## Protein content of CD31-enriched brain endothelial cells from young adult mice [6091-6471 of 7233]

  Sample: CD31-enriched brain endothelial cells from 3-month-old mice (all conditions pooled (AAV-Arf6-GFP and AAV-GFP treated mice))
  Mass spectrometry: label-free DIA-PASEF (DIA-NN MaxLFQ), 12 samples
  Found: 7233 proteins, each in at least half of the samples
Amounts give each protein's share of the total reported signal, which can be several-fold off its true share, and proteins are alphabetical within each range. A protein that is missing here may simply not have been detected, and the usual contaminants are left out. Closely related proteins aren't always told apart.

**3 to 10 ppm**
  Protein AAR2 homolog (Aar2)
  Protein ABHD13 (Abhd13)
  Adenosine deaminase (Ada)
  Adhesion G protein-coupled receptor L4 (Adgrl4)
  Adipose-secreted signaling protein (Adissp)
  Aftiphilin (Aftph)
  Alkylglycerol monooxygenase (Agmo)
  1-acyl-sn-glycerol-3-phosphate acyltransferase beta (Agpat2)
  Activator of 90 kDa heat shock protein ATPase homolog 2 (Ahsa2)
  A-kinase anchor protein 8-like (Akap8l)
  AKT-interacting protein (Aktip)
  5-aminolevulinate synthase, non-specific, mitochondrial (Alas1)
  Ankyrin repeat and LEM domain-containing protein 2 (Ankle2)
  Ankyrin repeat domain-containing protein 46 (Ankrd46)
  Anillin (Anln)
  AP-3 complex subunit beta-2 (Ap3b2)
  AP-4 complex subunit beta-1 (Ap4b1)
  Apoptotic protease-activating factor 1 (Apaf1)
  Rho GTPase-activating protein 10 (Arhgap10)
  Rho GTPase-activating protein 32 (Arhgap32)
  Rho GTPase-activating protein 45 (Arhgap45)
  Rho guanine nucleotide exchange factor 16 (Arhgef16)
  Rho guanine nucleotide exchange factor 40 (Arhgef40)
  Asparagine synthetase [glutamine-hydrolyzing] (Asns)
  Beta-1,3-glucosyltransferase (B3glct)
  Carotenoid-cleaving dioxygenase, mitochondrial (Bco2)
  Breakpoint cluster region protein (Bcr)
  Biglycan (Bgn)
  Bridging integrator 2 (Bin2)
  Biorientation of chromosomes in cell division protein 1-like 1 (Bod1l)
  BolA-like protein 2 (Bola2)
  Bisphosphoglycerate mutase (Bpgm)
  Breast cancer metastasis-suppressor 1-like protein (Brms1l)
  Serine/threonine-protein kinase BRSK1 (Brsk1)
  Complement C1q subcomponent subunit A (C1qa)
  Complement C1q tumor necrosis factor-related protein 5 (C1qtnf5)
  Voltage-dependent R-type calcium channel subunit alpha-1E (Cacna1e)
  Voltage-dependent L-type calcium channel subunit beta-4 (Cacnb4)
  Cell adhesion molecule 2 (Cadm2)
  Calcium homeostasis modulator protein 2 (Calhm2)
  Calmodulin-regulated spectrin-associated protein 1 (Camsap1)
  Calpain-5 (Capn5)
  Caspase-1 (Casp1)
  Coiled-coil domain-containing protein 50 (Ccdc50)
  Cyclin-dependent kinase 20 (Cdk20)
  Cyclin-dependent kinase 6 (Cdk6)
  Cyclin-dependent kinase inhibitor 1B (Cdkn1b)
  Cyclin-dependent kinase inhibitor 1C (Cdkn1c)
  Cerebellar degeneration-related protein 2-like (Cdr2l)
  Protein CEBPZOS (Cebpzos)
  Centrosomal protein of 120 kDa (Cep120)
  Centrosome-associated protein 350 (Cep350)
  Centrosomal protein of 97 kDa (Cep97)
  Chromodomain-helicase-DNA-binding protein 6 (Chd6/Chd8)
  Hexosyltransferase (Chpf2)
  Carbohydrate sulfotransferase 2 (Chst2)
  Cytosolic iron-sulfur assembly component 3 (Ciao3)
  Calcium and integrin-binding protein 1 (Cib1)
  Ceroid-lipofuscinosis, neuronal 6 (Cln6)
  Clusterin-associated protein 1 (Cluap1)
  Metal transporter CNNM4 (Cnnm4)
  Cytochrome c oxidase assembly factor 4 homolog, mitochondrial (COA4)
  Collectin-12 (Colec12)
  Cytoplasmic polyadenylation element-binding protein 3 (Cpeb3/Cpeb2)
  Carboxypeptidase M (Cpm)
  Copine-6 (Cpne6)
  Copine-8 (Cpne8)
  EF-hand calcium-binding domain-containing protein 4A (Cracr2b)
  Cytokine receptor-like factor 3 (Crlf3)
  CREB-regulated transcription coactivator 3 (Crtc3)
  Cardiotrophin-1 (Ctf1)
  Cytoplasmic tRNA 2-thiolation protein 2 (Ctu2)
  Cullin-7 (Cul7)
  Pre-mRNA-splicing factor CWC25 homolog (Cwc25)
  Cholesterol 24-hydroxylase (Cyp46a1)
  Cytochrome P450 7B1 (Cyp7b1)
  Leydig cell tumor 10 kDa protein homolog (D8Ertd738e)
  Probable ATP-dependent RNA helicase DDX20 (Ddx20)
  ATP-dependent RNA helicase DDX24 (Ddx24)
  GATOR1 complex protein DEPDC5 (Depdc5)
  DEP domain-containing mTOR-interacting protein (Deptor)
  Decreased expression in renal and prostate cancer protein (Derpc)
  DNA fragmentation factor subunit alpha (Dffa)
  Diacylglycerol kinase theta (Dgkq)
  Diacylglycerol kinase zeta (Dgkz)
  Putative pre-mRNA-splicing factor ATP-dependent RNA helicase DHX32 (Dhx32)
  DEAH (Asp-Glu-Ala-His) box polypeptide 37 (Dhx37)
  GTP-binding protein Di-Ras2 (Diras2)
  Distal membrane-arm assembly complex protein 2 (Dmac2)
  Dynein axonemal heavy chain 2 (Dnah2)
  Axonemal dynein light intermediate polypeptide 1 (Dnali1)
  Dedicator of cytokinesis protein 10 (Dock10)
  2-(3-amino-3-carboxypropyl)histidine synthase subunit 1 (Dph1)
  Ribonuclease 3 (Drosha)
  Death domain-containing 1 (Dthd1)
  Dynein light chain Tctex-type protein 2B (Dynlt2b)
  Eosinophil cationic protein 2 (Ear2)
  Probable rRNA-processing protein EBP2 (Ebna1bp2)
  Enhancer of mRNA-decapping protein 3 (Edc3)
  Endothelin-1 receptor (Ednra)
  EF-hand domain-containing protein 1 (Efhc1)
  Epidermal growth factor receptor (Egfr)
  ELAV-like protein 3 (Elavl3)
  Ectonucleoside triphosphate diphosphohydrolase 4 (Entpd4)
  Transcription factor ETV6 (Etv6)
  Exosome complex component RRP45 (Exosc9)
  Fatty acid-binding protein, brain (Fabp7)
  Protein FAM118B (Fam118b)
  Protein FAM76B (Fam76b)
  Tumor necrosis factor receptor superfamily member 6 (Fas)
  F-box/LRR-repeat protein 8 (Fbxl8)
  F-box only protein 21 (Fbxo21)
  F-box/WD repeat-containing protein 8 (Fbxw8)
  F-BAR and double SH3 domains protein 1 (Fchsd1)
  Tyrosine-protein kinase Fer (Fer)
  FYVE, RhoGEF and PH domain-containing protein 4 (Fgd4)
  Fibrinogen gamma chain (Fgg)
  FHF complex subunit HOOK-interacting protein 1A (Fhip1a)
  FHF complex subunit HOOK-interacting protein 1B (Fhip1b)
  Four and a half LIM domains protein 2 (Fhl2)
  Peptidyl-prolyl cis-trans isomerase FKBP7 (Fkbp7)
  FK506-binding protein-like (Fkbpl)
  Choline/ethanolamine transporter FLVCR2 (Flvcr2)
  Forkhead box protein O1 (Foxo1)
  Friend virus susceptibility protein 1 (Fv1)
  Gamma-aminobutyric acid receptor subunit beta-3 (Gabrb3/Gabrb2)
  Glutamate decarboxylase 2 (Gad2)
  Intron Large complex component GCFC2 (Gcfc2)
  Glutathione hydrolase 7 (Ggt7)
  Gap junction gamma-3 protein (Gjc3)
  Beta-galactosidase-1-like protein 2 (Glb1l2)
  D-glucuronyl C5-epimerase (Glce)
  Golgin subfamily A member 1 (Golga1)
  Golgi membrane protein 1 (Golm1)
  Glycerol-3-phosphate acyltransferase 4 (Gpat4)
  G-protein-signaling modulator 3 (Gpsm3)
  GRAM domain-containing protein 4 (Gramd4)
  Glutamate receptor 4 (Gria4)
  Transcription initiation factor IIA subunit 2 (Gtf2a2)
  General transcription factor IIH subunit 1 (Gtf2h1)
  Translation factor Guf1, mitochondrial (Guf1)
  H1 histone family, member X (H1f10)
  Potassium/sodium hyperpolarization-activated cyclic nucleotide-gated channel 4 (Hcn4/Hcn2)
  HECT domain E3 ubiquitin protein ligase 4 (Hectd4)
  Basement membrane-specific heparan sulfate proteoglycan core protein (Hspg2)
  Checkpoint protein HUS1 (Hus1)
  Interleukin-6 receptor subunit beta (Il6st)
  Integrator complex subunit 12 (Ints12)
  Importin-13 (Ipo13)
  IQ calmodulin-binding motif-containing protein 1 (Iqcb1)
  Tyrosine-protein kinase JAK2 (Jak2)
  KN motif and ankyrin repeat domains 1 (Kank1)
  Katanin p60 ATPase-containing subunit A-like 1 (Katnal1)
  Potassium voltage-gated channel subfamily A member 1 (Kcna1)
  Inward rectifier potassium channel 16 (Kcnj16)
  Kin of IRRE-like protein 1 (Kirrel1)
  Kelch domain-containing protein 7A (Klhdc7a)
  Kelch-like protein 36 (Klhl36)
  Laminin subunit alpha-1 (Lama1)
  Probable D-lactate dehydrogenase, mitochondrial (Ldhd)
  Lutropin subunit beta (Lhb)
  Phospholysine phosphohistidine inorganic pyrophosphate phosphatase (Lhpp)
  Leukemia inhibitory factor receptor (Lifr)
  LIM domain kinase 2 (Limk2)
  Lipase (Lipo2)
  Octanoyl-[acyl-carrier-protein]:protein N-octanoyltransferase LIPT2, mitochondrial (Lipt2)
  Serine/threonine-protein kinase LMTK2 (Lmtk2)
  Lysophosphatidic acid receptor 1 (Lpar1)
  Low-density lipoprotein receptor-related protein 8 (Lrp8)
  Leucine-rich repeat-containing protein 23 (Lrrc23)
  Leucine-rich repeat-containing protein 46 (Lrrc46)
  Leucine-rich repeat-containing protein 74B (Lrrc74b)
  Volume-regulated anion channel subunit LRRC8B (Lrrc8b)
  Lymphocyte antigen 6H (Ly6h)
  Ly-6/neurotoxin-like protein 1 (Lynx1)
  Transcription factor MafG (Mafg)
  Membrane-associated guanylate kinase, WW and PDZ domain-containing protein 2 (Magi2)
  Mitogen-activated protein kinase kinase kinase 11 (Map3k11)
  Mitogen-activated protein kinase kinase kinase 4 (Map3k4)
  Mitogen-activated protein kinase kinase kinase 5 (Map3k5)
  Myc-associated zinc finger protein (Maz)
  DNA replication licensing factor MCM7 (Mcm7)
  Midasin (Mdn1)
  Mediator of RNA polymerase II transcription subunit 30 (Med30)
  Multiple epidermal growth factor-like domains protein 8 (Megf8)
  Tyrosine-protein kinase Mer (Mertk)
  tRNA (guanine-N(7)-)-methyltransferase (Mettl1)
  N(6)-adenosine-methyltransferase catalytic subunit METTL3 (Mettl3)
  Molybdenum cofactor sulfurase (Mocos)
  MAGUK p55 subfamily member 3 (Mpp3)
  MORF4 family-associated protein 1 (Mrfap1)
  rRNA methyltransferase 1, mitochondrial (Mrm1)
  Large ribosomal subunit protein uL30m (Mrpl30)
  Large ribosomal subunit protein mL52 (Mrpl52)
  Large ribosomal subunit protein mL55 (Mrpl55)
  Small ribosomal subunit protein uS14m (Mrps14)
  Methylenetetrahydrofolate reductase (NADPH) (Mthfr)
  Peptide chain release factor 1-like, mitochondrial (Mtrf1l)
  Protein MTSS 2 (Mtss2)
  Musculoskeletal embryonic nuclear protein 1 (Mustn1)
  MYCBP-associated protein (Mycbpap)
  Myosin VC (Myo5c)
  N-alpha-acetyltransferase 16, NatA auxiliary subunit (Naa16)
  H/ACA ribonucleoprotein complex non-core subunit NAF1 (Naf1)
  N-acetylglucosamine-1-phosphodiester alpha-N-acetylglucosaminidase (Nagpa)
  Probable N-acetyltransferase 14 (Nat14)
  Neurobeachin-like 1 (Nbeal1)
  Nuclear cap-binding protein subunit 2 (Ncbp2)
  Neutrophil cytosol factor 1 (Ncf1)
  Nuclear envelope integral membrane protein 1 (Nemp1)
  Nucleoside diphosphate kinase homolog 5 (Nme5)
  Glycylpeptide N-tetradecanoyltransferase 2 (Nmt2)
  Nucleolar protein 11 (Nol11)
  Nucleolar protein 6 (Nol6)
  Nephrocystin-4 (Nphp4)
  Non-structural maintenance of chromosomes element 3 homolog (Nsmce3)
  N-glycosylase/DNA lyase (Ogg1)
  Oncostatin-M-specific receptor subunit beta (Osmr)
  Inactive ubiquitin thioesterase OTULINL (Otulinl)
  Esterase OVCA2 (Ovca2)
  Endoplasmic reticulum protein SC65 (P3h4)
  PAN2-PAN3 deadenylation complex catalytic subunit Pan2 (Pan2)
  PAN2-PAN3 deadenylation complex subunit Pan3 (Pan3)
  Membrane progestin receptor gamma (Paqr5)
  Dual specificity calcium/calmodulin-dependent 3',5'-cyclic nucleotide phosphodiesterase 1B (Pde1b)
  Myomegalin (Pde4dip)
  Pescadillo homolog (Pes1)
  Peroxisomal ATPase PEX1 (Pex1)
  Peroxisomal membrane protein PEX16 (Pex16)
  Peroxisomal biogenesis factor 3 (Pex3)
  Pleckstrin homology-like domain family A member 3 (Phlda3)
  Phytanoyl-CoA dioxygenase, peroxisomal (Phyh)
  E3 SUMO-protein ligase PIAS1 (Pias1)
  Serine/threonine-protein kinase N3 (Pkn3)
  Plakophilin-1 (Pkp1)
  1-phosphatidylinositol 4,5-bisphosphate phosphodiesterase eta-1 (Plch1)
  PI-PLC X domain-containing protein 3 (Plcxd3)
  Pleckstrin (Plek)
  Pleckstrin homology domain-containing family H member 3 (Plekhh3)
  Plexin domain-containing protein 2 (Plxdc2)
  Phosphomannomutase 1 (Pmm1)
  Patatin-like phospholipase domain-containing protein 2 (Pnpla2)
  Protein POF1B (Pof1b)
  Protein O-glucosyltransferase 2 (Poglut2)
  DNA polymerase beta (Polb)
  DNA polymerase delta subunit 2 (Pold2)
  DNA-directed RNA polymerase II subunit RPB4 (Polr2d)
  DNA-directed RNA polymerase II subunit RPB9 (Polr2i)
  DNA-directed RNA polymerase III subunit RPC2 (Polr3b)
  Protein O-mannosyl-transferase 1 (Pomt1)
  E3 ubiquitin-protein ligase PPP1R11 (Ppp1r11)
  PRELI domain containing protein 3A (Prelid3a)
  Phosphatidylinositol 3,4,5-trisphosphate-dependent Rac exchanger 1 protein (Prex1)
  Protein kinase C gamma type (Prkcg)
  Protein kinase C zeta type (Prkcz)
  Mitochondrial ribonuclease P catalytic subunit (Prorp)
  Proline-rich protein 14 (Prr14)
  Protein PRRC2B (Prrc2b)
  26S proteasome non-ATPase regulatory subunit 10 (Psmd10)
  Pseudouridylate synthase 7 homolog (Pus7)
  PWWP domain-containing protein 2A (Pwwp2a)
  Ral GTPase-activating protein subunit alpha-2 (Ralgapa2)
  E3 ubiquitin-protein ligase RBBP6 (Rbbp6)
  RNA-binding protein 12B-B (Rbm12b2/Rbm12b1)
  Reticulocalbin-3 (Rcn3)
  DNA-binding protein RFX2 (Rfx2)
  Ribonuclease H2 subunit A (Rnaseh2a)
  E3 ubiquitin-protein ligase RNF181 (Rnf181)
  E3 ubiquitin-protein ligase RING2 (Rnf2)
  RNA polymerase II-associated protein 1 (Rpap1)
  Protein fantom (Rpgrip1l)
  Ribosomal protein S6 kinase delta-1 (Rps6kc1)
  Ribosomal RNA processing protein 36 homolog (Rrp36)
  Protein Smaug homolog 2 (Samd4b)
  Somatomedin-B and thrombospondin type-1 domain-containing protein (Sbspon)
  S phase cyclin A-associated protein in the ER (Scaper)
  Serine dehydratase-like (Sdsl)
  Selenocysteine insertion sequence-binding protein 2-like (Secisbp2l)
  Selenoprotein H (Selenoh)
  Selenoprotein P (Selenop)
  Secretion-regulating guanine nucleotide exchange factor (Sergef)
  Serine protease inhibitor A3K (Serpina3k)
  Histone-lysine N-methyltransferase SETD1A (Setd1a)
  Swi5-dependent recombination DNA repair protein 1 homolog (Sfr1)
  SH3-containing GRB2-like protein 3-interacting protein 1 (Sgip1)
  SH3 domain and tetratricopeptide repeats 1 (Sh3tc1)
  SHC-transforming protein 1 (Shc1)
  Serine/threonine-protein kinase SIK2 (Sik2)
  Suppressor of IKBKE 1 (Sike1)
  Vesicular glutamate transporter 2 (Slc17a6)
  Organic cation/carnitine transporter 2 (Slc22a5)
  Proton myo-inositol cotransporter (Slc2a13)
  Solute carrier family 2, facilitated glucose transporter member 4 (Slc2a4)
  Sodium/hydrogen exchanger 7 (Slc9a7)
  Solute carrier organic anion transporter family member 3A1 (Slco3a1)
  SWI/SNF-related matrix-associated actin-dependent regulator of chromatin subfamily D member 1 (Smarcd1)
  SWI/SNF-related matrix-associated actin-dependent regulator of chromatin subfamily D member 2 (Smarcd2)
  Small integral membrane protein 8 (Smim8)
  Sorting nexin-13 (Snx13)
  Sorting nexin-19 (Snx19)
  Sorting nexin-21 (Snx21)
  Son of sevenless homolog 1 (Sos1)
  Sclerostin domain-containing protein 1 (Sostdc1)
  Snf2-related CREBBP activator protein (Srcap)
  CMP-N-acetylneuraminate-beta-galactosamide-alpha-2,3-sialyltransferase 4 (St3gal4)
  Suppressor of tumorigenicity 7 protein (St7)
  StAR-related lipid transfer protein 3 (Stard3)
  StAR-related lipid transfer protein 7, mitochondrial (Stard7)
  Serine/threonine-protein kinase 16 (Stk16)
  Syntaxin-binding protein 5-like (Stxbp5l)
  Sulfotransferase 4A1 (Sult4a1)
  Formylglycine-generating enzyme (Sumf1)
  SWISS-PROT:Q95121
  Synapsin-3 (Syn3)
  Synaptopodin (Synpo)
  TBC1 domain family member 23 (Tbc1d23)
  TATA box-binding protein-like 1 (Tbpl1)
  T-cell activation inhibitor, mitochondrial (TCAIM)
  Transcobalamin-2 (Tcn2)
  Transcriptional enhancer factor TEF-1 (Tead1)
  Telomere length regulation protein TEL2 homolog (Telo2)
  Transcription factor EB (Tfeb)
  Transforming growth factor beta-1 proprotein (Tgfb1)
  Peroxynitrite isomerase THAP4 (Thap4)
  Thiamine-triphosphatase (Thtpa)
  Transducin-like enhancer protein 1 (Tle1)
  Transducin-like enhancer protein 3 (Tle3)
  Transmembrane emp24 domain-containing protein 3 (Tmed3)
  Transmembrane protein 120A (Tmem120a)
  Transmembrane protein 192 (Tmem192)
  Transmembrane protein 209 (Tmem209)
  Transmembrane protein 35B (Tmem35b)
  Transmembrane protein 41B (Tmem41b)
  Protein O-mannosyl-transferase TMTC2 (Tmtc2)
  Taperin (Tprn)
  TREMBL:Q2KIG3
  Transcription intermediary factor 1-alpha (Trim24)
  E3 ubiquitin-protein ligase TRIM33 (Trim33)
  Telomerase RNA component interacting RNase (Trir)
  tRNA (guanine(27)-N(2))-dimethyltransferase (Trmt1l)
  tRNA (adenine(58)-N(1))-methyltransferase catalytic subunit TRMT61A (Trmt61a)
  Transient receptor potential cation channel subfamily M member 4 (Trpm4)
  tRNA-splicing endonuclease subunit Sen15 (Tsen15)
  Tetratricopeptide repeat protein 17 (Ttc17)
  Tetratricopeptide repeat protein 19, mitochondrial (Ttc19)
  Tetratricopeptide repeat protein 39B (Ttc39b)
  Alpha-tocopherol transfer protein-like (Ttpal)
  Protein tweety homolog 3 (Ttyh3)
  Thioredoxin domain-containing protein 16 (Txndc16)
  Ubiquitin-associated domain-containing protein 1 (Ubac1)
  Ubiquitin-conjugating enzyme E2 J2 (Ube2j2)
  Putative E3 ubiquitin-protein ligase UBR7 (Ubr7)
  E3 ubiquitin-protein ligase UHRF2 (Uhrf2)
  Serine/threonine-protein kinase ULK3 (Ulk3)
  Protein unc-13 homolog A (Unc13a)
  RING finger protein unkempt homolog (Unk)
  Ubiquitin carboxyl-terminal hydrolase 2 (Usp2)
  Ubiquitin carboxyl-terminal hydrolase 34 (Usp34)
  Ubiquitin carboxyl-terminal hydrolase 53 (Usp53)
  Uronyl 2-sulfotransferase (Ust)
  Actin-binding protein WASF3 (Wasf3)
  GATOR2 complex protein WDR59 (Wdr59)
  WD repeat-containing protein 81 (Wdr81)
  Pre-mRNA-splicing regulator WTAP (Wtap)
  Wilms tumor protein 1-interacting protein (Wtip)
  Splicing factor YJU2 (Yju2)
  Protein yippee-like 5 (Ypel5)
  3'-5' RNA helicase YTHDC2 (Ythdc2)
  Zinc finger CCCH domain-containing protein 13 (Zc3h13)
  Zinc finger CCCH domain-containing protein 14 (Zc3h14)
  Palmitoyltransferase ZDHHC5 (Zdhhc5)
  Protein zer-1 homolog (Zer1)
  mRNA decay activator protein ZFP36L2 (Zfp36l2)
  Zinc finger X-chromosomal protein (Zfx)
  Protrudin (Zfyve27)
  Zinc fingers and homeoboxes protein 2 (Zhx2)
  Zinc finger protein 143 (Znf143)
  Zinc finger protein 346 (Znf346)
  Zinc finger protein 593 (Znf593)
  Zinc finger protein 830 (Znf830)
  Outer kinetochore KNL1 complex subunit ZWINT (Zwint)